**VLN3 – Villin-3, Arabidopsis thaliana**

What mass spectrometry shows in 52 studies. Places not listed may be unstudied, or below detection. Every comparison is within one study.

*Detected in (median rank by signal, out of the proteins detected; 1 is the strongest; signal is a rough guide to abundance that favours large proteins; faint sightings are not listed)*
- leaf epidermis — rank 260 of 3700 (1 study)
- leaf epidermis (Arabidopsis thaliana with Fusarium graminearum) — rank 280 of 3600 (1 study)
- root — rank 1000 of 5700 (6 studies, 640 to 1600)
- shoot — rank 940 of 4400 (5 studies, 660 to 2000)
- cultured cells — rank 1200 of 5100 (2 studies, 680 to 1800)
- seedling — rank 1200 of 3900 (18 studies, middle half 680 to 1400)
- leaf — rank 1100 of 2800 (11 studies, middle half 850 to 1200)
- rosette — rank 1100 of 3100 (4 studies, 880 to 2500)
- whole plant — rank 1400 of 4600 (5 studies, 760 to 6600)
- embryo — rank 920 of 1900 (1 study)
- cell suspension culture — rank 1900 of 4800 (1 study)
- seedling (Arabidopsis thaliana with Actinacidiphila cocklensis) — rank 1300 of 2400 (1 study)
- seedling (Arabidopsis thaliana with Actinacidiphila bryophytorum) — rank 1300 of 2400 (1 study)
- seed — rank 4200 of 7800 (1 study)

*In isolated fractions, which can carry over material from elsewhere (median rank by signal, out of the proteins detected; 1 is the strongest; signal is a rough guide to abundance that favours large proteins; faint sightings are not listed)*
- cotyledon, soluble fraction — rank 330 of 1800 (1 study)
- leaf apoplast, apoplastic fluid — rank 500 of 1800 (1 study)
- shoot, thylakoids — rank 660 of 2600 (1 study)

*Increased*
- nitrogen starvation vs control with nitrogen, in atg5 knockout — Arabidopsis thaliana plants — 1.8× (n=4)
- nitrogen starvation vs control with nitrogen, in atg7 knockout — Arabidopsis thaliana plants — 1.6× (n=4)
- nitrogen starvation vs control with nitrogen, in atg8 nine-gene mutant — Arabidopsis thaliana plants — 1.5× (n=4)

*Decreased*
- 96 h white light vs 0 h (etiolated) — whole seedlings of Arabidopsis thaliana Col-0 grown 3 days in the dark — 1.6× (n=3)

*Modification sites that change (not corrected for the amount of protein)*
- T767 phosphorylation (O81645): phosphate vs phosphate-starved — Arabidopsis thaliana suspension cell cultures — quantified only in phosphate (n=4)